# EIF2S1 – Eukaryotic translation initiation factor 2 subunit 1, Felis catus [A0ABI8AB23]

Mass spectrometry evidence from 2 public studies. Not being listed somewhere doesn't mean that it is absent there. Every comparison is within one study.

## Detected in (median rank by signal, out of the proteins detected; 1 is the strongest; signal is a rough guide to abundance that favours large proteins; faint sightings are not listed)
renal cortex; #690 of 2600 (1 study)
renal medulla; #680 of 2400 (1 study)
oocytes; #1600 of 3200 (1 study)